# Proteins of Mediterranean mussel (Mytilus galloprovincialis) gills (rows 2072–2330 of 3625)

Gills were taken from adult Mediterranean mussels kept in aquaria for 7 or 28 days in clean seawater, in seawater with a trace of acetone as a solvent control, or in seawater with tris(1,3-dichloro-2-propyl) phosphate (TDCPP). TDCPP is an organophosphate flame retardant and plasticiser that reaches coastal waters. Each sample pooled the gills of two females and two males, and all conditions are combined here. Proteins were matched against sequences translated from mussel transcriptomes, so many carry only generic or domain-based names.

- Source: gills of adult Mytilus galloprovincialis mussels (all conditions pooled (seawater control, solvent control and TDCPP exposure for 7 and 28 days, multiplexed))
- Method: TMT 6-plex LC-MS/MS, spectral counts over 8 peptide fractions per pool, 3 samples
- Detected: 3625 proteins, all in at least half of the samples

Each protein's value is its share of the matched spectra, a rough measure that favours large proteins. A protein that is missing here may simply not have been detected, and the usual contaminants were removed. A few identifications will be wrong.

| rank | gene | protein | share (ppm) | seen in |
| --- | --- | --- | --- | --- |
| 2072 | MGAL_10B088505 | Ankyrin repeat domain-containing protein 40 | 100 | 3/3 |
| 2073 | MGAL_10B069153 | Signal recognition particle subunit SRP72 | 100 | 3/3 |
| 2074 | MGAL_10B034013 | WAS/WASL-interacting protein | 100 | 3/3 |
| 2075 | MGAL_10B081934 | Selenoprotein N | 100 | 3/3 |
| 2076 | MGAL_10B042764 | SHC-transforming protein 1 | 100 | 3/3 |
| 2077 | MGAL_10B029108 | Neutral cholesterol ester hydrolase 1 | 100 | 3/3 |
| 2078 | MGAL_10B068363 | Sulfhydryl light chain | 100 | 3/3 |
| 2079 | MGAL_10B038137 | Uncharacterized protein | 100 | 3/3 |
| 2080 | MGAL_10B041089 | Uncharacterized protein | 100 | 3/3 |
| 2081 | MGAL_10B088394 | FACT complex subunit | 100 | 3/3 |
| 2082 | MGAL_10B092176B | Hypoxia up-regulated protein 1 | 100 | 3/3 |
| 2083 | MGAL_10B008889 | Ubiquitin-like-conjugating enzyme ATG3 | 100 | 3/3 |
| 2084 | MGAL_10B054828 | Small nuclear ribonucleoprotein Sm D1 | 100 | 3/3 |
| 2085 | MGAL_10B066642 | Ubiquitin-like domain-containing protein | 100 | 3/3 |
| 2086 | MGAL_10B016192 | Adenylate/nucleoside-diphosphate kinase | 100 | 3/3 |
| 2087 | MGAL_10B039759 | Protein phosphatase 1 regulatory subunit 7 | 100 | 3/3 |
| 2088 | MGAL_10B078914 | Probable D-lactate dehydrogenase, mitochondrial | 100 | 3/3 |
| 2089 | MGAL_10B022082 | Glucosamine 6-phosphate N-acetyltransferase | 100 | 3/3 |
| 2090 | MGAL_10B041287 | Mitochondrial fission 1 protein | 100 | 3/3 |
| 2091 | MGAL_10B029532 | DNA-repair protein XRCC1 | 100 | 3/3 |
| 2092 | MGAL_10B084437 | Twinfilin | 100 | 3/3 |
| 2093 | MGAL_10B041226 | Uncharacterized protein | 100 | 3/3 |
| 2094 | MGAL_10B011021 | Sorbin and SH3 domain containing 1 | 100 | 3/3 |
| 2095 | MGAL_10B022717 | VWFA domain-containing protein | 100 | 3/3 |
| 2096 | MGAL_10B019163 | Myosin regulatory light chain 12 | 100 | 3/3 |
| 2097 | MGAL_10B046740 | Annexin | 100 | 3/3 |
| 2098 | MGAL_10B072338 | Phosphoinositide-3-kinase, regulatory subunit | 100 | 3/3 |
| 2099 | MGAL_10B012297 | NADH dehydrogenase [ubiquinone] 1 alpha subcomplex subunit 13 | 100 | 3/3 |
| 2100 | MGAL_10B080476 | Tetraspanin | 100 | 3/3 |
| 2101 | MGAL_10B090622 | Receptor ligand binding region domain-containing protein | 100 | 3/3 |
| 2102 | MGAL_10B039851 | Poly [ADP-ribose] polymerase | 100 | 3/3 |
| 2103 | MGAL_10B022539 | Oligoribonuclease | 99 | 3/3 |
| 2104 | MGAL_10B035011 | UBC core domain-containing protein | 99 | 3/3 |
| 2105 | MGAL_10B004410 | Epsin | 99 | 3/3 |
| 2106 | MGAL_10B017427 | RNA helicase | 99 | 3/3 |
| 2107 | MGAL_10B047840 | Eukaryotic peptide chain release factor subunit 1 | 99 | 3/3 |
| 2108 | MGAL_10B064160 | Enhancer of mRNA-decapping protein 4 | 99 | 3/3 |
| 2109 | MGAL_10B012484 | PH domain-containing protein | 99 | 3/3 |
| 2110 | MGAL_10B086371 | NADH dehydrogenase [ubiquinone] 1 alpha subcomplex subunit 6 | 99 | 3/3 |
| 2111 | MGAL_10B047318 | A-kinase anchor protein 9 | 99 | 3/3 |
| 2112 | MGAL_10B034097 | AB hydrolase-1 domain-containing protein | 99 | 3/3 |
| 2113 | MGAL_10B058689 | EH domain-containing protein 1 | 99 | 3/3 |
| 2114 | MGAL_10B049370 | Glycoside hydrolase family 5 domain-containing protein | 99 | 3/3 |
| 2115 | MGAL_10B028227 | UDPglucose 6-dehydrogenase | 99 | 3/3 |
| 2116 | MGAL_10B036221 | Glutathione peroxidase | 99 | 3/3 |
| 2117 | MGAL_10B020302 | SCP domain-containing protein | 99 | 3/3 |
| 2118 | MGAL_10B094505 | Blast:Caspase-8 | 99 | 3/3 |
| 2119 | MGAL_10B066183 | ALMS motif domain-containing protein | 99 | 3/3 |
| 2120 | MGAL_10B028229 | Uncharacterized protein | 99 | 3/3 |
| 2121 | MGAL_10B062315 | Heat shock protein 90kDa beta | 99 | 3/3 |
| 2122 | MGAL_10B060224 | Leucine-rich PPR motif-containing protein, mitochondrial | 99 | 3/3 |
| 2123 | MGAL_10B055906 | MIR domain-containing protein | 99 | 3/3 |
| 2124 | MGAL_10B093461 | Paired amphipathic helix protein Sin3a | 99 | 3/3 |
| 2125 | MGAL_10B019542 | Centrosome and spindle pole-associated protein 1 | 99 | 3/3 |
| 2126 | MGAL_10B060146 | Ankyrin repeat domain-containing protein 42 | 99 | 3/3 |
| 2127 | MGAL_10B008643 | Uncharacterized protein | 99 | 3/3 |
| 2128 | MGAL_10B018075 | Small nuclear ribonucleoprotein E | 99 | 3/3 |
| 2129 | MGAL_10B076984 | carbonyl reductase (NADPH) | 99 | 3/3 |
| 2130 | MGAL_10B011800 | NADH dehydrogenase [ubiquinone] 1 beta subcomplex subunit 11, mitochondrial | 99 | 3/3 |
| 2131 | MGAL_10B076022 | DED domain-containing protein | 99 | 3/3 |
| 2132 | MGAL_10B022911 | Cation-dependent mannose-6-phosphate receptor | 99 | 3/3 |
| 2133 | MGAL_10B037003 | A-kinase anchor protein 14 | 99 | 3/3 |
| 2134 | MGAL_10B074170 | Uncharacterized protein | 99 | 3/3 |
| 2135 | MGAL_10B002526 | Uncharacterized protein | 99 | 3/3 |
| 2136 | MGAL_10B053791 | Mitochondria-eating protein | 99 | 3/3 |
| 2137 | MGAL_10B067178 | Uncharacterized protein | 99 | 3/3 |
| 2138 | MGAL_10B019678 | Receptor expression-enhancing protein | 99 | 3/3 |
| 2139 | MGAL_10B062541 | Uncharacterized protein | 99 | 3/3 |
| 2140 | MGAL_10B043929 | Uncharacterized protein | 99 | 3/3 |
| 2141 | AM593_04239 | TROVE domain-containing protein | 99 | 3/3 |
| 2142 | MGAL_10B038959 | SUMO-activating enzyme subunit | 99 | 3/3 |
| 2143 | MGAL_10B026303 | Uncharacterized protein | 99 | 3/3 |
| 2144 | MgC1q2 | Putative C1q domain containing protein MgC1q2 | 99 | 3/3 |
| 2145 | MGAL_10B017520 | CS domain-containing protein | 99 | 3/3 |
| 2146 | MGAL_10B039785 | Tubby-like protein | 99 | 3/3 |
| 2147 | MGAL_10B029769 | U6 snRNA-associated Sm-like protein LSm7 | 99 | 3/3 |
| 2148 | MGAL_10B004860 | Cystatin domain-containing protein | 99 | 3/3 |
| 2149 | MGAL_10B075704 | Thioredoxin | 98 | 3/3 |
| 2150 | MGAL_10B015302 | TRAF3-interacting protein 1 | 98 | 3/3 |
| 2151 | MGAL_10B074033 | Uncharacterized protein | 98 | 3/3 |
| 2152 | MGAL_10B013407 | Allantoate amidinohydrolase | 98 | 3/3 |
| 2153 | MGAL_10B079563 | ATP-binding cassette, sub-family E, member 1 | 98 | 3/3 |
| 2154 | W5XU93 | Lipopolysaccharide-induced TNF factor 2-a | 98 | 3/3 |
| 2155 | MGAL_10B027282 | C-type lectin domain-containing protein | 98 | 3/3 |
| 2156 | AM593_02236 | Uncharacterized protein | 98 | 3/3 |
| 2157 | MGAL_10B048870 | Dynein axonemal intermediate chain 4 | 98 | 3/3 |
| 2158 | MGAL_10B066742 | Electron transfer flavoprotein-ubiquinone oxidoreductase | 98 | 3/3 |
| 2159 | MGAL_10B000006 | Uncharacterized protein | 98 | 3/3 |
| 2160 | MGAL_10B077329 | EF-hand domain-containing protein | 98 | 3/3 |
| 2161 | MGAL_10B021786 | RRM domain-containing protein | 98 | 3/3 |
| 2162 | MGAL_10B068675 | Homogentisate 1,2-dioxygenase | 98 | 3/3 |
| 2163 | MGAL_10B045997 | dual-specificity kinase | 98 | 3/3 |
| 2164 | MGAL_10B001073 | Uncharacterized protein | 98 | 3/3 |
| 2165 | MGAL_10B054759 | Protein HTATIP2 | 98 | 3/3 |
| 2166 | MGAL_10B034785 | B box-type domain-containing protein | 98 | 3/3 |
| 2167 | MGAL_10B011962 | Uncharacterized protein | 98 | 3/3 |
| 2168 | MGAL_10B025480 | BAT2 N-terminal domain-containing protein | 98 | 3/3 |
| 2169 | MGAL_10B083158 | Putative selenate reductase molybdopterin-binding subunit | 98 | 3/3 |
| 2170 | MGAL_10B043089 | DnaJ homolog subfamily B member 6 | 98 | 3/3 |
| 2171 | MGAL_10B016333 | Actin | 98 | 3/3 |
| 2172 | MGAL_10B058464 | E3 ubiquitin-protein ligase HUWE1 | 91 | 3/3 |
| 2173 | MGAL_10B022875 | non-specific serine/threonine protein kinase | 91 | 3/3 |
| 2174 | MGAL_10B078629 | Uncharacterized protein | 91 | 3/3 |
| 2175 | MGAL_10B004488 | Charged multivesicular body protein 2A | 91 | 3/3 |
| 2176 | MGAL_10B074676 | VWFC domain-containing protein | 91 | 3/3 |
| 2177 | MGAL_10B091026 | P/Homo B domain-containing protein | 91 | 3/3 |
| 2178 | MGAL_10B041690 | AAA domain-containing protein | 91 | 3/3 |
| 2179 | MGAL_10B020169 | Minor histocompatibility antigen H13 | 91 | 3/3 |
| 2180 | MGAL_10B046390 | Serpin B | 91 | 3/3 |
| 2181 | MGAL_10B025037 | Solute carrier family 44 (Choline transporter-like protein), member 1 | 91 | 3/3 |
| 2182 | MGAL_10B039116 | dipeptidase E | 91 | 3/3 |
| 2183 | MGAL_10B077453 | E2 NEDD8-conjugating enzyme | 91 | 3/3 |
| 2184 | MGAL_10B080420 | Prostaglandin-H2 D-isomerase / glutathione transferase | 91 | 2/3 |
| 2185 | MGAL_10B008032 | TIR domain-containing protein | 91 | 3/3 |
| 2186 | MGAL_10B077652 | L-xylulose reductase | 91 | 3/3 |
| 2187 | MGAL_10B006037 | Uncharacterized protein | 91 | 3/3 |
| 2188 | MGAL_10B057491 | 45 kDa calcium-binding protein | 91 | 3/3 |
| 2189 | MGAL_10B009096 | GDP-fucose protein O-fucosyltransferase 1 | 91 | 3/3 |
| 2190 | MGAL_10B035059 | CCR4-NOT transcription complex subunit 1 | 91 | 3/3 |
| 2191 | MGAL_10B014108 | Uncharacterized protein | 91 | 3/3 |
| 2192 | MGAL_10B084533 | EF-hand domain-containing protein | 91 | 3/3 |
| 2193 | MGAL_10B022926 | E3 ubiquitin-protein ligase UBR4 | 91 | 3/3 |
| 2194 | MGAL_10B071601 | Cadherin domain-containing protein | 91 | 3/3 |
| 2195 | MGAL_10B076093 | Phosphohistidine phosphatase | 91 | 3/3 |
| 2196 | MGAL_10B092285A | U5 small nuclear ribonucleoprotein 40 kDa protein | 91 | 3/3 |
| 2197 | MGAL_10B024300 | P-type domain-containing protein | 91 | 3/3 |
| 2198 | MGAL_10B058977 | Death domain-containing protein | 91 | 3/3 |
| 2199 | MGAL_10B009815 | Nicotinamide mononucleotide adenylyltransferase | 91 | 3/3 |
| 2200 | MGAL_10B005102 | EGF-like domain-containing protein | 91 | 3/3 |
| 2201 | MGAL_10B054993 | FACT complex subunit SSRP1 | 91 | 3/3 |
| 2202 | MGAL_10B073204 | MYND-type domain-containing protein | 91 | 3/3 |
| 2203 | MGAL_10B061894 | Intraflagellar transport protein 140 | 91 | 3/3 |
| 2204 | MGAL_10B060534 | Serine/threonine-protein kinase Chk2 | 91 | 3/3 |
| 2205 | MGAL_10B043688 | Uncharacterized protein | 91 | 3/3 |
| 2206 | MGAL_10B040948 | Ras-related C3 botulinum toxin substrate 1 | 91 | 3/3 |
| 2207 | A0A8B6C8A8 | Roadblock/LAMTOR2 domain-containing protein | 91 | 3/3 |
| 2208 | MGAL_10B009635 | Armadillo repeat-containing protein 6 | 91 | 3/3 |
| 2209 | MGAL_10B037942 | Phospholysine phosphohistidine inorganic pyrophosphate phosphatase | 91 | 3/3 |
| 2210 | MGAL_10B048669 | NADH dehydrogenase [ubiquinone] 1 beta subcomplex subunit 5, mitochondrial | 91 | 3/3 |
| 2211 | MGAL_10B057289 | Translation initiation factor 4G | 91 | 3/3 |
| 2212 | MGAL_10B052221 | Uncharacterized protein | 91 | 3/3 |
| 2213 | MGAL_10B053600 | NADH dehydrogenase (Ubiquinone) 1 beta subcomplex subunit 2 | 91 | 3/3 |
| 2214 | MGAL_10B083068 | Programmed cell death protein 5 | 91 | 3/3 |
| 2215 | MGAL_10B003891 | Protein SSUH2 homolog | 91 | 3/3 |
| 2216 | MGAL_10B079696 | Transgelin | 90 | 3/3 |
| 2217 | MGAL_10B027675 | Dynein heavy chain, axonemal | 90 | 3/3 |
| 2218 | MGAL_10B078445 | 3-phosphoinositide-dependent protein kinase 1 | 90 | 3/3 |
| 2219 | MGAL_10B059633 | Uncharacterized protein | 90 | 3/3 |
| 2220 | MGAL_10B054929 | ribose-phosphate diphosphokinase | 90 | 3/3 |
| 2221 | MGAL_10B029245 | Uncharacterized protein | 90 | 3/3 |
| 2222 | MGAL_10B039024 | Ras-related protein Rab-3C | 90 | 3/3 |
| 2223 | MGAL_10B004440 | Uncharacterized protein | 90 | 3/3 |
| 2224 | MGAL_10B058228 | Uncharacterized protein | 90 | 3/3 |
| 2225 | MGAL_10B052332 | Carnitine O-palmitoyltransferase 2 | 90 | 3/3 |
| 2226 | MGAL_10B076411 | IMP dehydrogenase | 90 | 3/3 |
| 2227 | MGAL_10B081051 | EF-hand domain-containing protein | 90 | 3/3 |
| 2228 | MGAL_10B071494 | Asparaginyl-tRNA synthetase | 90 | 3/3 |
| 2229 | MGAL_10B053519 | NCK adaptor protein 2 | 90 | 3/3 |
| 2230 | MGAL_10B088499 | Granulins domain-containing protein | 90 | 3/3 |
| 2231 | MGAL_10B077385 | Uncharacterized protein | 90 | 3/3 |
| 2232 | MGAL_10B072390 | Uncharacterized protein | 90 | 3/3 |
| 2233 | MGAL_10B047897 | Prolyl 4-hydroxylase | 90 | 3/3 |
| 2234 | MGAL_10B085718 | HSac2 domain-containing protein | 90 | 3/3 |
| 2235 | MGAL_10B013052 | Novel STAND NTPase 3 domain-containing protein | 90 | 3/3 |
| 2236 | MGAL_10B016083 | Tctex1 domain-containing protein 2 | 90 | 3/3 |
| 2237 | MGAL_10B033047 | Solute carrier family 35 member F6 | 90 | 3/3 |
| 2238 | MGAL_10B045582 | Uncharacterized protein | 90 | 3/3 |
| 2239 | MGAL_10B042331 | Caspase 2 | 90 | 3/3 |
| 2240 | MGAL_10B010840 | Aldehyde dehydrogenase domain-containing protein | 90 | 3/3 |
| 2241 | MGAL_10B065704 | DUF4200 domain-containing protein | 90 | 3/3 |
| 2242 | MGAL_10B062018 | Uncharacterized protein | 90 | 3/3 |
| 2243 | MGAL_10B059173 | Fibronectin type-III domain-containing protein | 90 | 3/3 |
| 2244 | AM593_03219 | Reelin domain-containing protein | 90 | 3/3 |
| 2245 | MGAL_10B085758 | Inositol-1-monophosphatase | 90 | 3/3 |
| 2246 | MGAL_10B091871 | AB hydrolase-1 domain-containing protein | 90 | 3/3 |
| 2247 | MGAL_10B005120 | non-specific protein-tyrosine kinase | 90 | 3/3 |
| 2248 | MGAL_10B092375B | Uncharacterized protein | 90 | 3/3 |
| 2249 | MGAL_10B055590 | CUG-BP- and ETR3-like factor | 90 | 3/3 |
| 2250 | MGAL_10B078182 | Uncharacterized protein | 90 | 3/3 |
| 2251 | MGAL_10B083683 | UspA domain-containing protein | 90 | 3/3 |
| 2252 | MGAL_10B053330 | NADH dehydrogenase [ubiquinone] iron-sulfur protein 4, mitochondrial | 90 | 3/3 |
| 2253 | MGAL_10B047309 | Uncharacterized protein | 90 | 3/3 |
| 2254 | MGAL_10B040980 | RRM domain-containing protein | 90 | 3/3 |
| 2255 | MGAL_10B094572 | Medium-chain specific acyl-CoA dehydrogenase, mitochondrial | 90 | 3/3 |
| 2256 | MGAL_10B040793 | Fucokinase | 90 | 3/3 |
| 2257 | MGAL_10B021696 | YTH domain-containing protein 1 | 90 | 3/3 |
| 2258 | MGAL_10B049255 | Tyrosine-protein kinase | 90 | 3/3 |
| 2259 | MGAL_10B065994 | DnaJ homolog subfamily C member 7 | 90 | 3/3 |
| 2260 | MGAL_10B048861 | Lysophospholipase III | 90 | 3/3 |
| 2261 | MGAL_10B054607 | Flotillin | 90 | 3/3 |
| 2262 | MGAL_10B017526 | Amine sulfotransferase | 90 | 3/3 |
| 2263 | MGAL_10B043786 | 1,4-alpha-glucan branching enzyme | 90 | 3/3 |
| 2264 | MGAL_10B033162 | Glycogen debranching enzyme | 90 | 3/3 |
| 2265 | MGAL_10B055686 | Sulfide:quinone oxidoreductase, mitochondrial | 90 | 3/3 |
| 2266 | MGAL_10B063162 | Uncharacterized protein | 90 | 3/3 |
| 2267 | MGAL_10B047813 | Eukaryotic translation initiation factor 4C | 90 | 3/3 |
| 2268 | MGAL_10B091276 | Short-chain specific acyl-CoA dehydrogenase, mitochondrial | 90 | 3/3 |
| 2269 | MGAL_10B018942 | CD164 antigen | 90 | 3/3 |
| 2270 | MGAL_10B027096 | Lipocalin/cytosolic fatty-acid binding domain-containing protein | 90 | 3/3 |
| 2271 | MGAL_10B015000 | Chitin-binding type-4 domain-containing protein | 90 | 3/3 |
| 2272 | MGAL_10B050608 | Neurocalcin delta | 90 | 3/3 |
| 2273 | MGAL_10B049329 | Peptidyl-prolyl cis-trans isomerase | 90 | 3/3 |
| 2274 | MGAL_10B061262 | Integrin alpha 8 | 90 | 3/3 |
| 2275 | MGAL_10B090245 | aralkylamine N-acetyltransferase | 90 | 3/3 |
| 2276 | MGAL_10B073314 | Cytosolic fatty-acid binding proteins domain-containing protein | 90 | 3/3 |
| 2277 | MGAL_10B040692 | Uncharacterized protein | 90 | 3/3 |
| 2278 | MGAL_10B028707 | Cadherin domain-containing protein | 90 | 3/3 |
| 2279 | MGAL_10B015372 | Dihydrolipoamide acetyltransferase component of pyruvate dehydrogenase complex | 90 | 3/3 |
| 2280 | MGAL_10B008668 | Uncharacterized protein | 90 | 3/3 |
| 2281 | MGAL_10B083711 | Anoctamin | 90 | 3/3 |
| 2282 | MGAL_10B019037 | Calmodulin | 90 | 3/3 |
| 2283 | MGAL_10B050468 | Cullin-1 | 90 | 3/3 |
| 2284 | MGAL_10B080454 | Alpha-soluble NSF attachment protein | 89 | 3/3 |
| 2285 | MGAL_10B024820 | Nuclear pore complex protein Nup98-Nup96 | 89 | 3/3 |
| 2286 | MGAL_10B027623 | Uncharacterized protein | 89 | 3/3 |
| 2287 | MGAL_10B076996 | Uncharacterized protein | 89 | 3/3 |
| 2288 | MGAL_10B049131 | Coiled-coil domain-containing protein 177-like | 89 | 3/3 |
| 2289 | MGAL_10B065415 | Translin-associated factor X-interacting protein 1 N-terminal domain-containing protein | 89 | 3/3 |
| 2290 | MGAL_10B076097 | 5'-nucleotidase | 89 | 3/3 |
| 2291 | MGAL_10B044412 | Uncharacterized protein | 83 | 3/3 |
| 2292 | MGAL_10B077710 | Uncharacterized protein | 83 | 3/3 |
| 2293 | MGAL_10B091363 | Stress-activated protein kinase JNK | 82 | 3/3 |
| 2294 | MGAL_10B022102 | Afadin | 82 | 3/3 |
| 2295 | MGAL_10B028563 | Persulfide dioxygenase ETHE1, mitochondrial | 82 | 3/3 |
| 2296 | P82102 | Myticin-B | 82 | 3/3 |
| 2297 | MGAL_10B057584 | Uncharacterized protein | 82 | 3/3 |
| 2298 | MGAL_10B081397 | Dienelactone hydrolase domain-containing protein | 82 | 3/3 |
| 2299 | MGAL_10B066275 | THO complex subunit 5 | 82 | 3/3 |
| 2300 | MGAL_10B075869 | Myosin VII | 82 | 3/3 |
| 2301 | MGAL_10B069681 | BCL2-associated athanogene 6 | 82 | 3/3 |
| 2302 | MGAL_10B025364 | Microtubule-associated protein | 82 | 3/3 |
| 2303 | MGAL_10B012331 | BSD domain-containing protein | 82 | 3/3 |
| 2304 | MGAL_10B000850 | Uncharacterized protein | 82 | 3/3 |
| 2305 | MGAL_10B044437 | Uncharacterized protein | 82 | 3/3 |
| 2306 | MGAL_10B081692 | Trafficking protein particle complex subunit | 82 | 3/3 |
| 2307 | MGAL_10B082077 | Ubiquitin-like domain-containing protein | 82 | 3/3 |
| 2308 | MGAL_10B072275 | Apextrin C-terminal domain-containing protein | 82 | 3/3 |
| 2309 | MGAL_10B028680 | Alkylglycerone-phosphate synthase | 82 | 3/3 |
| 2310 | MGAL_10B075193 | Polyadenylate-binding protein | 82 | 3/3 |
| 2311 | AM593_04273 | Sideroflexin 1 | 82 | 3/3 |
| 2312 | MGAL_10B007738 | SH3-domain binding protein 2 | 82 | 3/3 |
| 2313 | MGAL_10B004152 | Metalloendopeptidase | 82 | 3/3 |
| 2314 | MGAL_10B053610 | Glutathione S-transferase | 82 | 3/3 |
| 2315 | MGAL_10B022677 | H/ACA ribonucleoprotein complex subunit | 82 | 3/3 |
| 2316 | MGAL_10B043489 | WAPL domain-containing protein | 82 | 3/3 |
| 2317 | MGAL_10B044719 | Nephrocystin-4 | 81 | 3/3 |
| 2318 | MGAL_10B078394 | PDZ domain-containing protein | 81 | 3/3 |
| 2319 | MGAL_10B015505 | Ras and EF-hand domain-containing protein | 81 | 3/3 |
| 2320 | MGAL_10B093014 | Transcription elongation factor SPT5 | 81 | 3/3 |
| 2321 | MGAL_10B017601 | Cysteine synthase 1 | 81 | 3/3 |
| 2322 | MGAL_10B055142 | Peroxisomal 2,4-dienoyl-CoA reductase [(3E)-enoyl-CoA-producing] | 81 | 3/3 |
| 2323 | MGAL_10B049495 | ATP-binding cassette, subfamily D (ALD), member 3 | 81 | 3/3 |
| 2324 | MGAL_10B055870 | Uncharacterized protein | 81 | 3/3 |
| 2325 | MGAL_10B065852 | NADH dehydrogenase (Ubiquinone) 1 beta subcomplex subunit 8 | 81 | 3/3 |
| 2326 | MGAL_10B078664 | Integrin beta 1 | 81 | 3/3 |
| 2327 | A0A8B6EK66 | Cathepsin L | 81 | 3/3 |
| 2328 | MGAL_10B021508 | Uncharacterized protein | 81 | 3/3 |
| 2329 | AM593_04783 | Death domain-containing protein | 81 | 3/3 |
| 2330 | MGAL_10B024099 | ATP-dependent (S)-NAD(P)H-hydrate dehydratase | 81 | 3/3 |